Mus musculus Rapgef5 Rap guanine nucleotide exchange factor 5

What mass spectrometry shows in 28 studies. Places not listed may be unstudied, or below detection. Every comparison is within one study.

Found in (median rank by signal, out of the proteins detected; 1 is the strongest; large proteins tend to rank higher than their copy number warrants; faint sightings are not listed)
oocytes — #1800 of 3700 (1 study)
full-grown oocytes — #2300 of 4200 (1 study)
liver — #3600 of 8600 (3 studies, 3400 to 4200)
brain — #3800 of 6600 (7 studies, 2600 to 6500)
prefrontal cortex — #4300 of 6400 (1 study)
cerebral cortex — #4800 of 7500 (2 studies, 3600 to 5900)
lung — #5400 of 8000 (2 studies, 4800 to 5900)
primary neurons — #6100 of 9200 (1 study)
glomeruli — #6500 of 9700 (1 study)

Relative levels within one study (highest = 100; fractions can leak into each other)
cerebellum 100, striatum 64, frontal cortex 62, tectum 58, down to olfactory bulb 49

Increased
membrane fraction of bone marrow cells from INR leukemic mice co-cultured with bone marrow endothelial cells | Compound 27 Elovl1 inhibitor (7 days) vs vehicle | 1.6× (n=3)
brain of C57BL/6J mice | 4 weeks vs 1 week of age | 2.7× (n=9)
liver of adult male CD2F1 mice | C26 tumour-bearing cachexia vs PBS control, both vehicle-treated | 1.7× (n=4)
oocytes isolated from mouse ovaries | postnatal day 15 vs day 10 | 3.6× (n=6)
oocytes isolated from mouse ovaries | postnatal day 21 vs day 15 | 2.5× (n=6)

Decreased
bone marrow-derived macrophages differentiated in vitro with M-CSF from C57BL/6J mice | LPS plus dexamethasone vs LPS alone (24 h) | 7× (n=4)
liver of mice | advanced NASH (fibrotic) vs normal | 1.5× (n=8)
CD11b-positive microglia isolated from cerebrum of mice | APP NL-G-F knock-in vs wild type, 12 months old | 3.4× (n=3)
oocyte-like cells (mini-oocytes) induced in culture from mouse embryonic stem cells vs fully grown oocytes collected from ovaries of mice | 4F mini-oocytes (day 21) vs in vivo fully grown oocytes | quantified only in In vivo oocytes (n=3)
oocyte-like cells (mini-oocytes) induced in culture from mouse embryonic stem cells vs fully grown oocytes collected from ovaries of mice | 8F mini-oocytes (day 21) vs in vivo fully grown oocytes | quantified only in In vivo oocytes (n=3)

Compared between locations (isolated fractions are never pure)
Mus musculus | brain capillary fraction vs whole brain lysate | 4.3× higher (n=4)
Mus musculus | cerebellum vs frontal cortex | 1.6× higher (n=8)

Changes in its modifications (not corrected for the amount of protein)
S458 phosphorylation (Q8C0Q9): cortex of 4-6 week-old mice | TrkC D240A;D242A knock-in vs wild type | 1.6× higher (n=4)